## Uncharacterized protein (PF3D7_0109950) in Plasmodium falciparum

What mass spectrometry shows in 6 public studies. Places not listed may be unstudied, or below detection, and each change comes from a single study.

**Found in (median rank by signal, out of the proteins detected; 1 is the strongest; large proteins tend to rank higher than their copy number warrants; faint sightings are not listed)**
gametocytes; no. 1100 of 3300 (2 studies, 780 to 1500)
cultured cells; no. 1500 of 3800 (2 studies, 810 to 2200)
cultured cells (Plasmodium falciparum with Homo sapiens); no. 1300 of 2500 (1 study)
asexual blood stage (Plasmodium falciparum with Homo sapiens); no. 2900 of 5900 (1 study)

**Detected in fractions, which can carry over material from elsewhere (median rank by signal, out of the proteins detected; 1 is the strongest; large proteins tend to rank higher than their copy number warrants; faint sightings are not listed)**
gametocytes, 35-45% sucrose fraction; no. 330 of 1700 (1 study)